EXOC2 – Exocyst complex component 2, Cavia porcellus

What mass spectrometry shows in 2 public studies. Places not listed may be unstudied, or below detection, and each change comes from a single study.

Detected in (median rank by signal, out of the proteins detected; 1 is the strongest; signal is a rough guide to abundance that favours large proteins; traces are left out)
sclera | #1500 of 6100 (1 study)
choroid | #2000 of 6700 (1 study)
retina | #3400 of 6600 (1 study)

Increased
aortic constriction plus isoproterenol heart failure vs sham control — left ventricle free wall of guinea pig hearts — 1.3× (n=4)